PEX1 (Peroxisomal ATPase PEX1) in Homo sapiens (entries 1 to 163 of 326)

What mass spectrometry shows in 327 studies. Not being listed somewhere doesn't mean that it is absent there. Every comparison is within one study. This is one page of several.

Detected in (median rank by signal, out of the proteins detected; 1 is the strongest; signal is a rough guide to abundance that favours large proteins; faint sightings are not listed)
aortic smooth muscle cells [rank 310 of 5300 (1 study)]
RCC4 cells [rank 930 of 6300 (1 study)]
iPSC-derived midbrain progenitor cells [rank 1000 of 6700 (1 study)]
OCI-Ly1 cells [rank 1600 of 7900 (1 study)]
cardiac organoids [rank 1500 of 6600 (1 study)]
NCI-H929 cells [rank 1700 of 8500 (1 study)]
proximal tubular epithelial cells [rank 1500 of 6400 (1 study)]
BT-20 cells [rank 1800 of 8100 (1 study)]
THP-1 macrophages (Homo sapiens with Vaccinia virus) [rank 1900 of 7200 (1 study)]
D283 Med cells [rank 2200 of 9600 (1 study)]
LS180 cells [rank 2500 of 11000 (1 study)]
renal proximal tubular epithelial cells (Homo sapiens with BK polyomavirus) [rank 2300 of 7500 (1 study)]
renal proximal tubular epithelial cells [rank 2300 of 7500 (1 study)]
NCI-H1568 cells [rank 2200 of 7200 (1 study)]
K029A cells [rank 2200 of 6600 (1 study)]
JJN-3 cells [rank 2500 of 8400 (1 study)]
hepatocytes [rank 1900 of 5200 (2 studies, 1800 to 2000)]
Huh7 cells (Homo sapiens with MERS coronavirus) [rank 2300 of 6900 (1 study)]
cultured breast cell line [rank 2300 of 6900 (1 study)]
urothelial cells [rank 2500 of 7500 (1 study)]
SK-BR-3 cells [rank 2200 of 5700 (2 studies, 1300 to 3000)]
BT-474 cells [rank 2600 of 7700 (2 studies, 1300 to 3800)]
urothelial cells (Homo sapiens with BK polyomavirus) [rank 2500 of 7500 (1 study)]
fibroblasts (Homo sapiens with Human betaherpesvirus 5) [rank 2500 of 6900 (1 study)]
Flp-In T-REx 293 cells [rank 2900 of 8300 (1 study)]
SCC13 cells [rank 2200 of 4400 (1 study)]
prostate cancer organoids [rank 2800 of 7100 (1 study)]
OVCAR-3 cells [rank 3100 of 8700 (2 studies, 2800 to 3300)]
Purkinje cells [rank 1900 of 3400 (1 study)]
patient-derived tumoroids [rank 2700 of 6600 (1 study)]
MDA-MB-468 cells [rank 2800 of 6700 (3 studies, 1900 to 4600)]
kidney tubular epithelial cells [rank 3300 of 9200 (1 study)]
HaCaT cells (Homo sapiens with Human alphaherpesvirus 1) [rank 2600 of 5800 (1 study)]
MDA-MB-231-LM2 cells [rank 2600 of 5600 (1 study)]
Caco-2 cells (Homo sapiens with Severe acute respiratory syndrome coronavirus 2) [rank 2600 of 5200 (1 study)]
kidney tubulointerstitium [rank 3000 of 6800 (1 study)]
liver spheroids [rank 2800 of 5900 (1 study)]
1321N1 cells [rank 3800 of 11000 (1 study)]
Panc 10.05 cells [rank 2700 of 5500 (1 study)]
iPSC-derived cardiomyocytes [rank 3900 of 11000 (1 study)]
Huh7 cells [rank 3200 of 7600 (5 studies, 2500 to 4700)]
Ramos cells [rank 3000 of 6700 (2 studies, 2700 to 3400)]
colorectal cancer organoids [rank 3000 of 6300 (2 studies, 2700 to 3200)]
iPSC-derived astrocytes [rank 3200 of 6800 (2 studies, 2500 to 3800)]
embryonic stem cells [rank 3600 of 9000 (3 studies, 2800 to 3600)]
MM.1S cells [rank 3200 of 6900 (4 studies, 2800 to 4100)]
colon goblet cells [rank 3200 of 6800 (1 study)]
GP2d cells [rank 3200 of 6700 (1 study)]
HEK293T cells (Homo sapiens with Severe acute respiratory syndrome coronavirus 2) [rank 2800 of 5200 (1 study)]
BeWo b30 cells [rank 2400 of 4000 (1 study)]
LS1034 cells [rank 3500 of 7900 (1 study)]
Hep3B2.1-7 cells [rank 3200 of 6600 (1 study)]
HEK293 Flp-In cells [rank 3700 of 8400 (1 study)]
NB1 cells [rank 3700 of 8300 (2 studies, 2800 to 4600)]
Flp-In 293 cells [rank 3600 of 7700 (1 study)]
prefrontal cortex [rank 3800 of 8500 (1 study)]
SUM159PT cells [rank 3200 of 6000 (2 studies, 2300 to 4000)]
liver [rank 3200 of 6200 (4 studies, 2000 to 5500)]
AsPC-1 cells [rank 3400 of 6700 (1 study)]
OV231 cells [rank 3500 of 7200 (1 study)]
placenta barrier model [rank 3500 of 7000 (1 study)]
MCF7 and T47D cells [rank 3600 of 7400 (1 study)]
colon organoids [rank 3100 of 5400 (2 studies, 1600 to 4500)]
lung [rank 3900 of 8800 (3 studies, 3200 to 6200)]
A375 cells [rank 3700 of 8000 (4 studies, 2000 to 4200)]
SW480 cells [rank 3700 of 7900 (5 studies, 470 to 4700)]
prostate cancer cells [rank 4100 of 9600 (1 study)]
SaOS-2 cells [rank 3500 of 7000 (1 study)]
breast tumor [rank 3200 of 5700 (2 studies, 3100 to 3300)]
22Rv1 cells [rank 3300 of 6000 (5 studies, 2800 to 3800)]
SNU-423 cells [rank 3500 of 6600 (1 study)]
T47D cells [rank 3300 of 5900 (3 studies, 1400 to 3800)]
MD55A3 cells [rank 3800 of 7700 (1 study)]
A431 cells [rank 3900 of 8000 (2 studies, 2900 to 4900)]
HCT116 cells [rank 4000 of 8300 (6 studies, 450 to 4700)]
VCaP cells [rank 3500 of 6300 (2 studies, 3200 to 3800)]
RC-K8 cells [rank 3900 of 7800 (1 study)]
OE33 cells [rank 3000 of 4600 (2 studies, 2500 to 3400)]
A549-hACE2 cells (Homo sapiens with Severe acute respiratory syndrome coronavirus 2) [rank 3600 of 6700 (1 study)]
A549-hACE2 cells [rank 3600 of 6700 (1 study)]
coronary artery smooth muscle cells [rank 2800 of 4000 (1 study)]
MIA PaCa-2 cells [rank 3700 of 6900 (4 studies, 2900 to 4400)]
induced pluripotent stem cells [rank 4000 of 7800 (9 studies, middle half 3800 to 4200)]
glioblastoma cells [rank 4200 of 8700 (2 studies, 2500 to 6000)]
PEO1 cells [rank 3600 of 6300 (1 study)]
H441 cells [rank 4000 of 7700 (2 studies, 2800 to 5200)]
skin fibroblasts [rank 3700 of 6500 (2 studies, 2000 to 5400)]
melanoma cells [rank 4000 of 7400 (1 study)]
kidney [rank 3700 of 6400 (1 study)]
esophagus [rank 3500 of 5900 (2 studies, 3300 to 3800)]
NCI-H660 cells [rank 4500 of 9500 (1 study)]
MEL202 R625G-DEG cells [rank 4100 of 7900 (1 study)]
HT-29 cells [rank 4200 of 8300 (4 studies, 3200 to 5200)]
H1299 cells [rank 4000 of 7500 (2 studies, 3600 to 4500)]
K562 cells [rank 3900 of 7100 (13 studies, middle half 3500 to 4200)]
iPSC-derived neuronal cells [rank 4100 of 7600 (1 study)]
DLD-1 cells [rank 4200 of 8100 (2 studies, 4200 to 4300)]
stem cell-derived cerebral organoids [rank 3500 of 5600 (1 study)]
HEK293 cells [rank 4000 of 7200 (21 studies, middle half 3000 to 4400)]
SK-MEL-28 cells [rank 4900 of 11000 (1 study)]
PANC-1 cells [rank 4400 of 8600 (1 study)]
A549 cells (Homo sapiens with Influenza A virus) [rank 4400 of 8800 (2 studies, 3100 to 5800)]
SH-SY5Y cells [rank 4300 of 8400 (9 studies, middle half 3500 to 4600)]
HT-1080 cells [rank 4300 of 8200 (3 studies, 550 to 4800)]
N/TERT-1 keratinocytes [rank 3900 of 6900 (1 study)]
primary hepatocytes [rank 3500 of 5400 (2 studies, 3300 to 3700)]
MCF7 cells [rank 4300 of 8300 (5 studies, 800 to 4900)]
T-ALL cells [rank 4100 of 7500 (1 study)]
HFFF-TERT fibroblasts [rank 3600 of 5700 (1 study)]
kidney cortex [rank 3800 of 6200 (1 study)]
cultured cancer cells [rank 4400 of 8300 (1 study)]
hTERT RPE-1 cells [rank 4200 of 7800 (2 studies, 3900 to 4600)]
lymphoma cell lines [rank 4600 of 9100 (1 study)]
HFFF-TERT fibroblasts (Homo sapiens with Vaccinia virus) [rank 3700 of 5800 (1 study)]
LM2 cells [rank 4200 of 7400 (1 study)]
Huh7 cells (Homo sapiens with SARS coronavirus) [rank 3900 of 6500 (1 study)]
iPSC-derived dopaminergic neurons [rank 4500 of 8800 (1 study)]
A549 cells [rank 4200 of 7400 (11 studies, middle half 3100 to 4600)]
mesangial cells [rank 4000 of 6800 (1 study)]
SW1463 cells [rank 4500 of 8600 (1 study)]
HAP1 cells [rank 4400 of 8100 (4 studies, 2800 to 4800)]
TT cells [rank 4400 of 8100 (1 study)]
intestinal organoid monolayers (Homo sapiens with microbial community) [rank 3900 of 6300 (1 study)]
tumor [rank 3900 of 6200 (1 study)]
HEK293T cells [rank 4200 of 7400 (15 studies, middle half 4000 to 4800)]
GSC456 glioblastoma stem cells [rank 4100 of 7000 (1 study)]
MCF10A cells [rank 4200 of 7200 (3 studies, 2200 to 4600)]
cerebral organoids [rank 4400 of 7800 (1 study)]
U937 cells [rank 4100 of 6800 (2 studies, 4000 to 4200)]
H460 cells [rank 4000 of 6500 (1 study)]
iPSC-derived neural cells [rank 4500 of 8300 (1 study)]
BT-549 cells [rank 4200 of 7000 (1 study)]
medulloblastoma [rank 4500 of 8200 (1 study)]
Jurkat cells [rank 4400 of 7600 (6 studies, 1900 to 5200)]
iPSC-derived retinal pigment epithelium [rank 4400 of 7600 (1 study)]
CD4+ T cells [rank 4400 of 7700 (2 studies, 3500 to 5300)]
U1 cells (Homo sapiens with Human immunodeficiency virus 1) [rank 4000 of 6400 (1 study)]
medulloblastoma tumor [rank 4600 of 8300 (1 study)]
NALM-6 cells [rank 4600 of 8100 (1 study)]
A673 cells [rank 4000 of 6300 (1 study)]
MDA-MB-231 cells [rank 4300 of 7000 (7 studies, 1200 to 6400)]
HaCaT cells [rank 4700 of 8400 (3 studies, 2700 to 5100)]
HCCLM3 cells [rank 3900 of 5800 (1 study)]
embryoid bodies [rank 4400 of 7200 (1 study)]
SW620 cells [rank 4600 of 7900 (1 study)]
LNCaP cells [rank 4800 of 8800 (1 study)]
heart left ventricle [rank 4200 of 6800 (2 studies, 3700 to 4700)]
mammary xenograft tumor (Homo sapiens with Mus musculus) [rank 4600 of 8100 (1 study)]
valve interstitial cells [rank 4500 of 7600 (1 study)]
induced neurons [rank 4500 of 7600 (3 studies, 3300 to 4800)]
transplanted colon organoids [rank 4300 of 6700 (1 study)]
SNU-C5 cells [rank 4600 of 8000 (1 study)]
MV4-11 cells [rank 4700 of 8100 (2 studies, 4400 to 5000)]
ovarian clear cell carcinoma cells [rank 4100 of 6100 (1 study)]
HepG2 cells [rank 4700 of 8200 (5 studies, 2900 to 5100)]
RKO cells [rank 4500 of 7300 (3 studies, 3400 to 4700)]
SNU-C5 cells (Homo sapiens with Escherichia coli) [rank 5000 of 9100 (1 study)]
skin tumor [rank 4300 of 6500 (1 study)]
trophectoderm-like cells [rank 4900 of 8600 (1 study)]
SW1990 cells [rank 4500 of 7000 (1 study)]
HUVEC-CS cells [rank 4100 of 5900 (1 study)]
SU.86.86 cells [rank 4800 of 7900 (1 study)]
Ewing sarcoma cells [rank 4600 of 7300 (1 study)]